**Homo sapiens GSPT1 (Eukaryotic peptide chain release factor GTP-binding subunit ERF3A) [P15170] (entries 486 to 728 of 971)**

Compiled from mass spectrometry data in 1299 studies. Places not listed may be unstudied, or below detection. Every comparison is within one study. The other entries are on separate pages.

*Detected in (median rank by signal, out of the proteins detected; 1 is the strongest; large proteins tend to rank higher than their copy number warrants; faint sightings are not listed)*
  podocytes: #840 of 2900 (1 study)
  Huh7 cells (Homo sapiens with SARS coronavirus): #1200 of 6500 (1 study)
  maternal-fetal contact region: #540 of 1200 (1 study)
  retinal pigment epithelium: #1300 of 7100 (1 study)
  HFE cells: #640 of 1700 (1 study)
  right atrium: #1100 of 5200 (2 studies, 1000 to 1300)
  HSMM-C3 cells: #1000 of 4100 (1 study)
  KYSE-270 cells: #1400 of 8300 (1 study)
  coronary artery endothelial cells: #880 of 3100 (3 studies, 560 to 900)
  IMR-32 cells: #890 of 3200 (1 study)
  Caco-2 cells: #1100 of 4500 (7 studies, 520 to 2000)
  neural stem cell spheroids: #830 of 2600 (1 study)
  pancreas: #1200 of 5400 (4 studies, 850 to 1800)
  SK-MEL-239 cells: #1100 of 4700 (1 study)
  peripheral blood mononuclear cells: #1300 of 5900 (5 studies, 430 to 1500)
  HEK293T cells (Homo sapiens with Severe acute respiratory syndrome coronavirus 2): #1200 of 5200 (1 study)
  pericytes (Homo sapiens with Human immunodeficiency virus 1 with Severe acute respiratory syndrome coronavirus 2): #1300 of 6500 (1 study)
  hTERT-BJ-5ta fibroblasts: #790 of 2300 (1 study)
  MKL-1 cells (Homo sapiens with Merkel cell polyomavirus): #1000 of 3900 (1 study)
  SNU-C5 cells (Homo sapiens with Escherichia coli): #1600 of 9100 (1 study)
  regulatory T cells: #920 of 3100 (1 study)
  midbrain organoids: #1100 of 4400 (2 studies, 510 to 1700)
  iPSC-derived midbrain dopaminergic neurons: #1400 of 6800 (2 studies)
  gingival fibroblasts (Homo sapiens with Human alphaherpesvirus 1): #1200 of 5200 (1 study)
  colorectal tumor: #1200 of 5100 (4 studies, 750 to 1500)
  brain organoids (Homo sapiens with Oropouche virus): #1200 of 5200 (1 study)
  2-cell embryo: #1300 of 6100 (1 study)
  trophectoderm stem cells: #910 of 3000 (1 study)
  KCNR cells: #1600 of 8700 (1 study)
  SNU-C5 cells: #1500 of 8000 (1 study)
  dermal fibroblasts: #1200 of 5000 (9 studies, middle half 790 to 1500)
  AML blasts: #1300 of 5800 (2 studies, 1200 to 1400)
  lens: #500 of 880 (2 studies, 470 to 530)
  left atrium: #1200 of 5300 (1 study)
  epidermal keratinocytes: #850 of 2600 (2 studies, 700 to 990)
  induced hepatocytes: #1300 of 5900 (1 study)
  DKFZ-BT66 cells: #1300 of 5700 (1 study)
  Patu-T cells: #880 of 2800 (1 study)
  D283 Med cells: #1700 of 9600 (1 study)
  nasal mucosa: #1100 of 4000 (1 study)
  blastocyst: #1300 of 5800 (1 study)
  tumor interstitial fluid: #800 of 2200 (1 study)
  conventional CD4+ T cells: #920 of 3000 (1 study)
  BT12 cells: #820 of 2400 (1 study)
  H1299 cells: #1400 of 7300 (3 studies, 700 to 1700)
  pancreatic β-like cell spheroids: #830 of 2400 (1 study)
  ovarian carcinoma: #1100 of 4400 (1 study)
  umbilical cord blood: #800 of 2200 (1 study)
  pericytes (Homo sapiens with Severe acute respiratory syndrome coronavirus 2): #1400 of 6500 (1 study)
  cortical organoids: #1200 of 4900 (4 studies, 570 to 1500)
  white matter: #1300 of 5200 (2 studies, 880 to 1600)
  monocyte-derived macrophages: #1100 of 4300 (9 studies, middle half 1000 to 1400)
  epidermis: #890 of 2600 (1 study)
  OMM2.5 cells: #1000 of 3400 (1 study)
  hCMEC/D3 cells: #1300 of 5500 (2 studies, 770 to 1800)
  OV231 cells: #1500 of 7200 (1 study)
  kidney cortex: #1400 of 6200 (1 study)
  peripheral blood leukemia cells: #1300 of 5600 (3 studies, 1100 to 1500)
  dorsolateral prefrontal cortex: #930 of 2800 (1 study)
  Huh7 xenograft tumor (Homo sapiens with Mus musculus): #1200 of 4400 (1 study)
  Tig120 fibroblasts: #1000 of 3500 (1 study)
  epidermis of skin equivalent: #1100 of 3700 (1 study)
  oocytes: #780 of 1900 (1 study)
  CD34+ bone marrow cells: #1100 of 4100 (1 study)
  OCI cells: #960 of 2900 (1 study)
  iPSC-derived astrocytes: #1500 of 6800 (4 studies, 880 to 3100)
  colon: #1200 of 4400 (6 studies, 590 to 1800)
  OMM2.3 cells: #1000 of 3300 (1 study)
  thoracic aorta: #1500 of 6800 (1 study)
  CHLA-266 cells: #940 of 2700 (1 study)
  glioblastoma tumor: #1000 of 3100 (1 study)
  pericytes: #1500 of 6500 (1 study)
  breast tumor: #1200 of 4400 (6 studies, 530 to 1900)
  neural progenitor cells: #1600 of 7300 (3 studies, 1200 to 2400)
  C-33 A cells: #670 of 1400 (1 study)
  cardiac fibroblasts: #900 of 2400 (1 study)
  prostate: #1200 of 4700 (2 studies, 1200 to 1300)
  pancreatic stroma: #820 of 2000 (1 study)
  patient-derived glioblastoma cells: #1200 of 4100 (1 study)
  astrocytes (Homo sapiens with Severe acute respiratory syndrome coronavirus 2): #1400 of 5600 (1 study)
  C3A cells: #1100 of 3400 (1 study)
  ERα-CALUX cells: #1300 of 4700 (1 study)
  tear fluid: #1000 of 3000 (5 studies, 380 to 1100)
  H441 cells: #1600 of 7600 (3 studies, 1000 to 2000)
  PEO1 cells: #1500 of 6300 (1 study)
  CD3+ T cells: #1100 of 3100 (1 study)
  differentiated SH-SY5Y cells: #690 of 1300 (1 study)
  myospheres: #940 of 2500 (1 study)
  astrocytes: #1200 of 4000 (3 studies, 940 to 1400)
  cytotrophoblast progenitor cells: #1000 of 2900 (1 study)
  honeycomb cyst airway: #1100 of 3500 (1 study)
  myotubes: #1300 of 4800 (1 study)
  cerebral cortex: #1400 of 5600 (3 studies, 1100 to 2500)
  SU.86.86 cells: #1700 of 7900 (1 study)
  exocrine pancreas: #1500 of 5800 (2 studies, 1200 to 1700)
  glioblastoma stem cells: #1100 of 3400 (1 study)
  iPSC-derived microglia: #1300 of 4800 (4 studies, 540 to 1500)
  chronic lymphocytic leukemia cells: #1200 of 4000 (2 studies, 820 to 1600)
  SK-HEP-1 cells: #1200 of 3600 (1 study)
  MCF7-TR cells: #700 of 1300 (1 study)
  differentiated neurons: #1100 of 3200 (1 study)
  NCI-H292 cells: #1500 of 6000 (1 study)
  ocular surface: #780 of 1600 (1 study)
  articular chondrocytes: #1700 of 7200 (1 study)
  H1975 cells: #1100 of 3000 (1 study)
  upper respiratory tract swabs (Homo sapiens with Severe acute respiratory syndrome coronavirus 2): #690 of 1200 (1 study)
  ReN-derived astrocytes: #950 of 2300 (1 study)
  H1944 cells: #1000 of 2700 (1 study)
  esophagus: #1400 of 4600 (4 studies, 490 to 2000)
  primary hepatocytes: #1500 of 5400 (2 studies)
  ascending colon: #950 of 2300 (1 study)
  subcutaneous adipose tissue: #1400 of 4800 (2 studies, 920 to 1800)
  peripheral blood AML blasts: #1500 of 5500 (1 study)
  exocrine pancreas parenchyma: #1000 of 2500 (1 study)
  astrocytes (Homo sapiens with Human immunodeficiency virus 1 with Severe acute respiratory syndrome coronavirus 2): #1500 of 5600 (1 study)
  proximal tubular epithelial cells: #1600 of 6400 (1 study)
  lung: #1100 of 3100 (11 studies, middle half 810 to 1500)
  CD4+ T cells: #1500 of 5200 (4 studies, 480 to 3300)
  tumor-associated macrophages: #1400 of 4700 (2 studies, 890 to 1900)
  skeletal muscle myotubes: #1200 of 3400 (2 studies, 890 to 1500)
  neuroepithelial stem cells: #1200 of 3200 (1 study)
  type 2 skeletal muscle fibers: #890 of 1900 (1 study)
  melanoma: #1600 of 6100 (2 studies, 1200 to 2000)
  oral squamous cell carcinoma: #1400 of 4600 (1 study)
  stratum corneum: #1200 of 3500 (1 study)
  iPSC-derived macrophages: #1400 of 4500 (4 studies, 860 to 1500)
  mesangial cells: #1700 of 6800 (1 study)
  CD4+ CAR-T cells: #1500 of 5100 (1 study)
  UMRC-2 cells: #1000 of 2400 (1 study)
  lung adenocarcinoma cells: #1700 of 7100 (2 studies, 1500 to 1900)
  brain microvascular endothelial cells: #1500 of 4900 (5 studies, 560 to 1700)
  lung microvascular endothelial cells: #1400 of 4600 (1 study)
  thyroid gland: #1300 of 4100 (2 studies, 1100 to 1600)
  anus: #1100 of 2600 (1 study)
  acute myeloid leukemia cells: #1400 of 4300 (1 study)
  MKN45 cells: #1000 of 2400 (1 study)
  medulloblastoma: #1900 of 7700 (2 studies, 1500 to 2200)
  air-liquid interface bronchial epithelial cultures (Homo sapiens with Rhinovirus C): #930 of 1900 (1 study)
  mammary xenograft tumor (Homo sapiens with Mus musculus): #1900 of 8100 (1 study)
  liver: #1500 of 4800 (18 studies, middle half 1300 to 2000)
  SUIT-2.028 cells: #900 of 1700 (1 study)
  macrophages: #1300 of 3600 (2 studies, 950 to 1700)
  kidney organoids: #1300 of 3800 (2 studies, 1300 to 1400)
  cartilage chondrocytes: #1200 of 3100 (1 study)
  left ventricle: #1600 of 5600 (4 studies, 1200 to 2000)
  sperm: #1100 of 2600 (9 studies, middle half 890 to 1300)
  olfactory neuroepithelial cells: #1200 of 2900 (1 study)
  diffuse intrinsic pontine glioma cells: #1100 of 2600 (1 study)
  HCA2 fibroblasts: #980 of 2000 (1 study)
  menstrual blood-derived mesenchymal stem cells: #800 of 1300 (1 study)
  CD8+ T cells: #1200 of 2600 (3 studies, 660 to 1300)
  stem cell-derived cardiomyocyte aggregates: #1400 of 4000 (1 study)
  hippocampus: #1500 of 4100 (2 studies, 1000 to 1900)
  intermediate monocytes: #1500 of 4100 (1 study)
  RH36 cells: #1500 of 4300 (1 study)
  premotor cortex: #1400 of 3700 (1 study)
  blood serum: #840 of 1300 (1 study)
  sonicate fluid: #1200 of 2700 (1 study)
  VM-Cub-1 cells: #1100 of 2400 (1 study)
  B-ALL cells: #990 of 1800 (1 study)
  BxPC-3 cells: #1300 of 3300 (3 studies, 500 to 1400)
  intestinal organoid monolayers (Homo sapiens with microbial community): #1900 of 6300 (1 study)
  rectal cancer: #1500 of 4000 (1 study)
  iPSC-derived cortical neurons: #1700 of 5500 (2 studies, 1600 to 1900)
  HepaRG cells: #1100 of 2200 (3 studies, 970 to 1100)
  fibroblastic foci: #1200 of 2700 (1 study)
  blood neutrophils: #1500 of 3800 (7 studies, 1200 to 2600)
  skeletal muscle fibers: #1100 of 2200 (5 studies, 800 to 1300)
  THP-1 cells (Homo sapiens with Mycobacterium marinum): #1400 of 3100 (1 study)
  olfactory bulb: #1300 of 2700 (1 study)
  double-positive cells: #1900 of 5800 (1 study)
  kidney: #1700 of 4500 (3 studies, 1300 to 1700)
  ileum: #1500 of 3500 (1 study)
  NUGC-4 cells: #1200 of 2300 (1 study)
  jejunal enteroids: #2100 of 6700 (1 study)
  Huh7 cells (Homo sapiens with MERS coronavirus): #2100 of 6900 (1 study)
  type 1 skeletal muscle fibers: #1100 of 1900 (1 study)
  HSC-6 cells: #1500 of 3200 (1 study)
  frontal cortex: #1900 of 5500 (2 studies, 1800 to 2000)
  skin: #1500 of 3400 (9 studies, middle half 1300 to 1700)
  placental villi: #1500 of 3200 (1 study)
  CHP-212 cells: #1100 of 1900 (1 study)
  CuFi-5 cells: #1600 of 3700 (1 study)
  Huh-7 Lunet cells: #1400 of 2700 (1 study)
  BeWo b30 cells: #1700 of 4000 (1 study)
  prostate tumor orthograft (Homo sapiens with Mus musculus): #1400 of 3000 (1 study)
  soleus muscle: #1800 of 4700 (2 studies)
  HFE145 cells: #1300 of 2400 (1 study)
  adrenal gland: #2100 of 6300 (3 studies, 1300 to 2900)
  temporal cortex: #1900 of 5300 (1 study)
  sputum: #1100 of 1800 (1 study)
  substantia nigra: #1900 of 5000 (2 studies, 1500 to 2300)
  neurons: #2000 of 5800 (1 study)
  iPSC-derived neural cells: #2400 of 8300 (1 study)
  seminal vesicle: #1200 of 1800 (1 study)
  iris: #1400 of 2800 (1 study)
  TIG-3 cells: #2200 of 6700 (1 study)
  ventricular zone: #1400 of 2600 (1 study)
  brown adipocytes: #1500 of 3100 (1 study)
  cortical plate: #1400 of 2600 (1 study)
  placental villi (Homo sapiens with Zika virus): #1600 of 3200 (1 study)
  H292 cells: #1100 of 1700 (1 study)
  monocytes: #1500 of 2900 (4 studies, 1100 to 1900)
  endometrium: #1700 of 4000 (1 study)
  iPSC-derived midbrain progenitor cells: #2300 of 6700 (1 study)
  brain: #1900 of 4500 (4 studies, 1100 to 2200)
  LGG275 astrocytoma cells: #2100 of 5300 (1 study)
  heart: #1900 of 4200 (3 studies, 1600 to 2800)
  kidney tubules: #2000 of 5000 (1 study)
  uterine fluid: #1400 of 2400 (1 study)
  placenta: #1300 of 2100 (2 studies, 940 to 1700)
  hepatocyte spheroids: #1700 of 3200 (3 studies, 1000 to 1800)
  bone marrow leukemic blasts: #1400 of 2200 (1 study)
  hepatocytes: #1900 of 4100 (7 studies, 1200 to 2700)
  occipital cortex: #1800 of 3800 (1 study)
  heart left ventricle: #2500 of 6800 (2 studies, 1800 to 3100)
  SCC-25 cells: #1700 of 3300 (1 study)
  right ventricle myocardium: #1500 of 2600 (1 study)
  infected red blood cells (Plasmodium falciparum with Homo sapiens): #1300 of 1900 (1 study)
  skeletal muscle: #1600 of 2700 (11 studies, middle half 1200 to 1700)
  Caki-1 cells: #1400 of 2200 (1 study)
  gingival crevicular fluid (Homo sapiens with microbial community): #1500 of 2500 (1 study)
  infrarenal aorta: #1500 of 2300 (1 study)
  neutrophils: #1800 of 3200 (3 studies, 550 to 2000)
  synovial membrane: #2600 of 7000 (1 study)
  carotid atherosclerotic plaque: #2100 of 4400 (1 study)
  monocytes (Homo sapiens with Zika virus): #1700 of 2800 (1 study)
  left ventricle myocardium: #1700 of 2700 (2 studies, 1500 to 1800)
  colon submucosa/wall: #1700 of 3000 (1 study)
  GSC456 glioblastoma stem cells: #2700 of 7000 (1 study)
  interventricular septum: #2400 of 5400 (1 study)
  ACH-3P cells: #1700 of 2600 (1 study)
  skin mast cells: #1800 of 2900 (1 study)
  adipose tissue mast cells: #1800 of 3000 (1 study)
  teratoma: #1900 of 3400 (1 study)
  hepatic progenitor cells: #1900 of 3400 (1 study)
  small airway: #1700 of 2600 (1 study)
  N/TERT-1 keratinocytes: #2800 of 6900 (1 study)
  intrahepatic cholangiocarcinoma cell lines: #1800 of 2700 (1 study)
  aortic valve: #2200 of 3800 (1 study)
  cardiac microtissue: #2000 of 3300 (1 study)
  glioblastoma primary cells: #2000 of 3200 (1 study)
  hepatocyte-like cells: #2000 of 3300 (1 study)